# Dgkb Diacylglycerol kinase beta in Mus musculus [Q6NS52]

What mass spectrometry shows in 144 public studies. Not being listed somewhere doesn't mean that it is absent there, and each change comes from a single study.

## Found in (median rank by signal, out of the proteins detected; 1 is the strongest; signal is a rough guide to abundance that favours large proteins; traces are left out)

* striatum — rank 610 of 4900 (10 studies, middle half 530 to 710)
* dentate gyrus — rank 840 of 4700 (1 study)
* prefrontal cortex — rank 1100 of 5600 (4 studies, 820 to 2200)
* cortex — rank 860 of 2900 (4 studies, 210 to 1700)
* frontal cortex — rank 1200 of 5400 (2 studies)
* forebrain excitatory neurons — rank 1200 of 4700 (1 study)
* cerebral microvessels — rank 840 of 2300 (1 study)
* caudate putamen — rank 680 of 1500 (1 study)
* hippocampus — rank 1200 of 4200 (41 studies, middle half 990 to 1500)
* hypothalamus — rank 1600 of 6000 (7 studies, 1200 to 2300)
* brain — rank 1400 of 5000 (39 studies, middle half 1100 to 2100)
* hippocampal CA pyramidal cell layer — rank 1300 of 3800 (1 study)
* nucleus accumbens — rank 910 of 1700 (4 studies, 500 to 1400)
* olfactory bulb — rank 1300 of 3600 (3 studies, 1300 to 1600)
* cerebral cortex — rank 1600 of 5000 (13 studies, middle half 1300 to 1900)
* corpus callosum — rank 1700 of 5100 (2 studies, 1400 to 2000)
* hippocampal neurons — rank 2000 of 7300 (2 studies, 1800 to 2200)
* thalamus — rank 2300 of 8800 (1 study)
* ventral mesencephalon — rank 960 of 1500 (1 study)
* cultured hippocampal neurons — rank 1900 of 4400 (1 study)
* activated CD4+ T cells — rank 2500 of 4800 (1 study)
* midbrain — rank 2600 of 5100 (1 study)
* inhibitory forebrain neurons — rank 2500 of 3800 (1 study)
* liver — rank 4300 of 11000 (1 study)
* kidney — rank 3900 of 8200 (2 studies, 2900 to 4900)
* cerebellum — rank 3400 of 6000 (3 studies, 2800 to 4000)
* retina — rank 3900 of 7300 (1 study)
* cortical neurons — rank 4300 of 8600 (1 study)
* hippocampal graft (Homo sapiens with Mus musculus) — rank 4000 of 7600 (1 study)
* glomeruli — rank 4800 of 9700 (1 study)
* astrocytes — rank 4000 of 6200 (1 study)
* primary neurons — rank 5400 of 9200 (1 study)

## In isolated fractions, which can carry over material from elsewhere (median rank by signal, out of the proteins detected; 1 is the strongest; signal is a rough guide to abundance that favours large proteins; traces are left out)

* striatum, synaptosomes — rank 630 of 7800 (1 study)
* cerebral cortex, synaptoneurosomes — rank 790 of 8600 (1 study)
* striatum synaptosomes, synaptosomes — rank 510 of 2500 (1 study)
* hippocampus, autophagic vesicles — rank 460 of 1800 (1 study)
* brain, membranes — rank 900 of 3900 (3 studies, 810 to 1000)
* striatum, synaptic membranes — rank 790 of 3000 (1 study)
* hippocampus, cytosol — rank 1400 of 7800 (1 study)
* cerebral cortex, cytosol — rank 1500 of 8200 (1 study)
* cerebral cortex, synaptosomes — rank 1400 of 6400 (2 studies, 1100 to 1700)
* brain, synaptoneurosomes — rank 1200 of 4300 (1 study)
* hippocampus, synaptosomes — rank 1400 of 5000 (3 studies, 1000 to 1500)

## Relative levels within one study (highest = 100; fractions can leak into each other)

* brain 100, kidney 19, liver 18
* hippocampus 100, cerebral cortex 62, cerebellum 25
* brain 100, liver 21, kidney 16
* dorsal spinal cord 100
* hippocampus 100, olfactory bulb 99, frontal cortex 95, striatum 81, down to cerebellum 16

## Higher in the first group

* 4 weeks vs 1 week of age [brain of C57BL/6J mice]: 4.5-fold (n=9)

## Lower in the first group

* R6/2 vs non-carrier, both with astrocyte-targeted ZFP [striatum of mice]: 2.1-fold (n=3)

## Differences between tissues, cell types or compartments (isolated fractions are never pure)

* isolated brain endothelial cells vs full brain tissue [Mus musculus]: 54-fold lower (n=4)
* cerebellum vs frontal cortex [Mus musculus]: 6-fold lower (n=8)
* dentate gyrus granule cells vs CA pyramidal cells [Mus musculus]: 4.6-fold lower (n=2)
* dorsal spinal cord vs dorsal root ganglia [Mus musculus]: quantified only in Spinal cord (n=6)
* hippocampus vs cerebral cortex [Mus musculus]: 1.5-fold higher (n=16)
* kidney vs brain [Mus musculus]: 5.3-fold lower (n=2)
* kidney vs brain [Mus musculus]: 6.4-fold lower (n=2)
* liver vs brain [Mus musculus]: 5.5-fold lower (n=2)
* liver vs brain [Mus musculus]: 4.9-fold lower (n=2)

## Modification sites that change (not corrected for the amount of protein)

* S95 phosphorylation (Q6NS52): high KCl (56 mM, 5 min) vs low KCl (5.6 mM, 5 min) [cultured hippocampal neurons from mouse embryos (DIV21)]: 2.9-fold lower (n=4)
* S95 phosphorylation (Q6NS52): TrkC D240A;D242A knock-in vs wild type [hippocampus of 4-week-old mice]: 1.4-fold higher (n=4)